Mus musculus Ppp1r35 – Protein phosphatase 1 regulatory subunit 35 [Q9D8C8]

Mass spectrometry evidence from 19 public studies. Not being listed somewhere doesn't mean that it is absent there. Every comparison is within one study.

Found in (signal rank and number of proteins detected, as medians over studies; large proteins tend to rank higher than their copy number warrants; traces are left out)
- B cells  rank 340 of 6000 (1 study)
- blood progenitor cells  rank 960 of 8300 (1 study)
- round spermatids  rank 2200 of 7000 (1 study)
- microglia  rank 4000 of 8300 (2 studies, 3200 to 4700)
- NIH-3T3 cells  rank 3900 of 6800 (1 study)
- embryonic stem cells  rank 4300 of 7300 (2 studies, 3100 to 5500)
- bone marrow inflammatory monocytes  rank 4500 of 6700 (1 study)
- pancreatic cancer cells  rank 4700 of 7100 (1 study)
- CD8+ T cells  rank 5200 of 7900 (1 study)

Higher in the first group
- B cells purified from lymph nodes of adult C57BL/6 mice | anti-CD40 + IL-4 (40 h) vs naive | 3× (n=3)
- B cells purified from lymph nodes of adult C57BL/6 mice | anti-IgM + anti-CD40 + IL-4 (40 h) vs naive | 1.8× (n=3)
- B cells purified from lymph nodes of adult C57BL/6 mice | anti-IgM + IL-4 (40 h) vs naive | 2.9× (n=3)
- CD8+ T cells from wild-type mice | CD3/CD28 stimulation for 48 h vs not stimulated, Foxk1 knockout | 1.8× (n=4)
- sorted male germ cells from mouse testis | zygotene vs leptotene spermatocytes | 1.5× (n=3)

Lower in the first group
- CD19+ B cells sorted from lymph nodes of adult C57BL/6 mice | LPS and IL-4 (24 h) vs naive | 1.5× (n=3)
- allograft tumors of mouse melanoma cells grown in C57BL/6 mice | Ndufs4 knockout vs non-targeting control | 1.3× (n=4)
- primary hepatocytes isolated from liver of adult male C57BL/6NTac mice and 2D-cultured vs liver of adult male C57BL/6NTac mice | 24 h 2D culture of primary hepatocytes vs whole liver | quantified only in Liver (n=8)
- sorted male germ cells from mouse testis | round spermatids vs late diplotene spermatocytes | 1.9× (n=3)
- testes of postnatal day 14 mice | Stra8-Cre Rnu11 (U11 snRNA) knockout vs control | 1.6× (n=3)

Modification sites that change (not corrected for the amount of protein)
- S46 phosphorylation (Q9D8C8): mouse 3T3-L1 adipocytes differentiated in culture | insulin (100 nM, 10 min) vs no insulin, in TNF-treated cells | 3× higher (n=4)
- S46 phosphorylation (Q9D8C8): mouse 3T3-L1 adipocytes differentiated in culture | insulin (100 nM, 10 min) vs no insulin, in MPQ-treated cells | 2.7× higher (n=4)
- S46 phosphorylation (Q9D8C8): mouse Ba/F3 pro-B cells expressing JAK2 | JAK2 V617F vs wild-type JAK2, both untreated | 1.7× higher (n=4)
- S46 phosphorylation (Q9D8C8): mouse Ba/F3 cells expressing FLT3-ITD with the insertion in the juxtamembrane domain | quizartinib (24 h) vs untreated | 2.5× lower (n=4)
- S48 phosphorylation (Q9D8C8): mouse 3T3-L1 adipocytes differentiated in culture | insulin (100 nM, 10 min) vs no insulin, in MPQ-treated cells | 2× lower (n=4)
- S48 phosphorylation (Q9D8C8): mouse Ba/F3 pro-B cells expressing JAK2 | EPO vs untreated, wild-type JAK2 | 1.9× lower (n=4)
- S48 phosphorylation (Q9D8C8): mouse Ba/F3 pro-B cells expressing JAK2 | ruxolitinib and EPO vs EPO alone, wild-type JAK2 | 2.9× higher (n=4)
- S53 phosphorylation (Q9D8C8): mouse Ba/F3 pro-B cells expressing JAK2 | ruxolitinib and EPO vs EPO alone, wild-type JAK2 | 1.9× higher (n=4)
- S53 phosphorylation (Q9D8C8): mouse NIH3T3 cell clones stably expressing human Erk1 | BVD-523 vs no inhibitor, Erk1 R84S, day 3 | 2× lower (n=3)
- S59 phosphorylation (Q9D8C8): hippocampus of adult male C57BL/6N mice | pilocarpine-induced status epilepticus vs mock treatment, both 4 h after, diazepam given to both | 1.4× lower (n=4)
- S85 phosphorylation (Q9D8C8): mouse 3T3-L1 adipocytes differentiated in culture | insulin (100 nM, 10 min) vs no insulin, in control cells | 1.8× higher (n=6)
- S85 phosphorylation (Q9D8C8): mouse 3T3-L1 adipocytes differentiated in culture | insulin (100 nM, 10 min) vs no insulin, in dexamethasone-treated cells | 2× higher (n=4)
- S85 phosphorylation (Q9D8C8): mouse 3T3-L1 adipocytes differentiated in culture | insulin (100 nM, 10 min) vs no insulin, in MPQ-treated cells | 2.3× higher (n=4)
- S85 phosphorylation (Q9D8C8): mouse NIH3T3 cell clones stably expressing human Erk1 | day 3 vs day 1 after plating, wild-type Erk1 | 2× lower (n=3)
- S85 phosphorylation (Q9D8C8): mouse NIH3T3 cell clones stably expressing human Erk1 | BVD-523 vs no inhibitor, Erk1 R84S, day 3 | 3.9× lower (n=3)